Title: Cricetulus griseus I79_018158, Glutathione S-transferase P 2

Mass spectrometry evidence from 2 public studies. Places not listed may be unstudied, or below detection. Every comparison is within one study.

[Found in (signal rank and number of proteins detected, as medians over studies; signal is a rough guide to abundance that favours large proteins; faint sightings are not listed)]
CHO cells  #41 of 1100 (1 study)
CHO-K1 cells  #400 of 5500 (1 study)

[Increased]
concentrated feed (hyperosmolality) vs control medium addition, day 8 — CHO DP-12 cells in fed-batch suspension culture, day 8 — 2.1× (n=4)

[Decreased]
ArtB subunit (7.25 µg/ml, 4 h) vs buffer — Chinese hamster ovary CHO-K1 cells — 2.2× (n=4)